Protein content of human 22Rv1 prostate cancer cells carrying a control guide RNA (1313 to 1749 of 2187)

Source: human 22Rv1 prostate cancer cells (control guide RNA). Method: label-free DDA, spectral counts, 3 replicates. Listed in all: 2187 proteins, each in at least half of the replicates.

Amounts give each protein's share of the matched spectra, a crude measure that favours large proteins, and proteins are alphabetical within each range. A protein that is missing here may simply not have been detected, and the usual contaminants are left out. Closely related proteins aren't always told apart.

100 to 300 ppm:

- A0A1W2PRB8 – Cofactor required for Sp1 transcriptional activation subunit 6
- A0AAG2SUK6 – Large ribosomal subunit protein uL23m
- AAMP
- ACAD9
- ACSL3
- ADI1
- AKAP8L
- AKR1A1
- ALDH6A1
- AP2M1
- ARL6IP5
- ARL8B
- ARPC4
- ATP5F1E
- ATP5IF1
- ATP5MG
- ATP6V1E1
- ATP6V1G1
- ATXN10
- BCAT1
- BCCIP
- BLTP3A
- BTF3
- CAPN2
- CD2BP2
- CDC73
- CDCA5
- CDH2
- CDK2
- CDK5
- CDKN2AIP
- CFDP1
- CHCHD2
- CHMP1A
- CHMP6
- CIAPIN1
- CIRBP
- CISD1
- CMSS1
- CNBP
- CNDP2
- COA3
- COPS3
- COPZ1
- COTL1
- CPNE1
- CPSF3
- CSRP2
- CTR9
- CYB5B
- CZIB
- DBI
- DCAF7
- DDAH2
- DDX47
- DDX54
- DNAJC19
- DUSP3
- DYNLL2
- ECI2
- ECPAS
- EEF1A2
- EEF1E1
- EIF2B1
- EIF4A2
- ELOB
- ENY2
- ESYT1
- EXOSC3
- FAF1
- FAM98B
- FDXR
- FLOT2
- FRG1
- FTO
- GADD45GIP1
- GCDH
- GMFB
- GNA13
- GNAI3
- GNAS
- GNPNAT1
- GPATCH4
- GRHPR
- GTF2F1
- H2BC26
- H3-7
- HAGH
- hCG_1984214
- HDAC2
- HDDC2
- HEATR1
- HINT2
- HLA-B
- HMGN1
- HMGN5
- HSPBP1
- IRS4
- ISOC1
- IST1
- ITGB1
- KCTD12
- KIF2C
- KNOP1
- KPNA3
- LANCL1
- LIG3
- LIN28B
- LRRC40
- LSM7
- LYPLA1
- MAD2L1
- MAPK3
- MBNL1
- MCTS1
- ME2
- METAP1
- MGME1
- MID1
- MMAB
- MOB1B
- MOGS
- MRPL1
- MRPL13
- MRPL16
- MRPL38
- MRPL4
- MRPL44
- MRPL45
- MRPL49
- MRPS11
- MRPS26
- MRPS34
- MRPS9
- MTCH1
- MTHFD2
- MTX1
- MYEF2
- NCSTN
- NDUFA13
- NDUFA2
- NDUFA5
- NDUFB9
- NDUFS2
- NIP7
- NOP10
- NOP14
- NOP9
- NPLOC4
- NPTN
- NSRP1
- OSBPL8
- PAF1
- PCBD1
- PDE12
- PEPD
- PFN2
- PGM2
- PGP
- POGZ
- POLR2A
- POLR2E
- POR
- PPAN-P2RY11
- PPP1R12A
- PQBP1
- PRPF3
- PRPF31
- PRRC1
- PRRC2C
- PSME2
- PSPH
- PTCD3
- PTPA
- PYM1
- RAB8A
- RANBP3
- RBM17
- RBMXL1
- RCN2
- RHOB
- RNF2
- RNF20
- RNPEP
- RPL37A
- RPLP1
- RPS6KA3
- RTN3
- RTN4
- SACM1L
- SART1
- SCARB2
- SCO1
- SERPINB6
- SF3B5
- SH3BGRL
- SHMT1
- SLC25A22
- SMARCE1
- SMCHD1
- SMN1
- SMNDC1
- SNRPC
- SNRPD1
- SNRPGP15
- SRP19
- SRPRB
- SSR4
- STAG2
- STT3A
- STX7
- SULT1A1
- SUPT4H1
- SYMPK
- TACC3
- TACO1
- TARS2
- THOC3
- THYN1
- TK1
- TM9SF3
- TMCO1
- TOR1AIP2
- TPM4
- TPX2
- TRAPPC3
- TSR1
- TST
- TUBB3
- TUBG1
- UBE2V2
- UBXN1
- UFD1
- UGGT1
- UTP18
- VRK1
- WDR12
- WDR77
- WRNIP1
- XPO7
- XPOT
- YES1
- YTHDC1
- ZC3H18
- ZNF503
- ZNF512

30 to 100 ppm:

- A0A994J4D9 – Exosome complex component RRP41
- ABCF2
- ACAA2
- ACO1
- ACOT13
- AIP
- ALDH3A2
- ANAPC7
- AP1G1
- AP2A2
- APEH
- ARPC1A
- ARPC2
- ATP1B1
- ATP5F1D
- BMS1
- CAPN1
- CAPZA2
- CARM1
- CCDC51
- CD2AP
- CD9
- CDK4
- CHAF1B
- CHAMP1
- CHMP2B
- COMT
- COPG2
- COPS6
- CORO1B
- COX7A2
- CPVL
- CRK
- CSTF2T
- CTBP1
- CTH
- CTSC
- CUL3
- CUL5
- CUTC
- CWF19L1
- DAP3
- DCUN1D5
- DDRGK1
- DDX24
- DDX39A
- DDX52
- DHCR7
- DHX16
- DNAJB11
- DNAJC11
- DNMT1
- DPYSL5
- E7EVH7 – Kinesin light chain
- EBP
- EIF3J
- EIF3M
- EIF4EBP1
- ELMOD2
- ENO3
- EXOSC10
- EXOSC9
- FAM162A
- FANCI
- FKBP2
- GAPVD1
- GATAD2A
- GCSH
- GEMIN5
- GET3
- GGH
- GINS4
- GLA
- GLRX5
- GPALPP1
- GSTM2
- H2AX
- HEXA
- HEXB
- HGS
- HMBS
- HMGA2
- HSPA6
- IMPA1
- IPO9
- KDM1A
- KPNA4
- LAMP2
- LSM14A
- LSM2
- LYRM2
- MACROD1
- MARCHF5
- MARCKSL1
- MCAT
- MCCC2
- MESD
- MMGT1
- MPHOSPH10
- MRPL21
- MRPL41
- MRPS28
- MTPAP
- MYG1
- NCBP1
- NCBP2
- NCLN
- NCOA5
- NDUFA12
- NDUFA7
- NDUFAF4
- NDUFC2
- NDUFS7
- NELFB
- NOC4L
- NOL7
- NUFIP2
- NUP133
- NUP35
- NUP43
- NUP58
- NUP62
- OGFR
- OPA1
- OSBP
- PAM16
- PCYOX1
- PDS5B
- PFKL
- PLPBP
- PPHLN1
- PPME1
- PPP1CC
- PPP6C
- PRCC
- PRKACA
- PRPSAP1
- PRXL2A
- PTMS
- PTPN11
- PVR
- PWP2
- RAB13
- RBM22
- RBX1
- RFC1
- RHOG
- RING1
- RNF40
- RPL37
- RTCA
- SBDS
- SCAF4
- SCFD1
- SDF2L1
- SEC31A
- SEC61A1
- SH3BGRL3
- SNAP29
- SPCS2
- SREK1
- SRP54
- SYNJ2BP-COX16
- TBL2
- TERF2IP
- TIMM8A
- TIMM9
- TIPRL
- TLE3
- TMA7
- TMED2
- TMSB10
- TPP2
- TRMT6
- TSPAN3
- TUBB6
- TXNL1
- UBA3
- UBE2D2
- UBE2S
- UBQLN1
- UCHL5
- UFC1
- UFM1
- UGP2
- UNC45A
- VBP1
- WDR46
- YY1
- ZC3H4
- ZPR1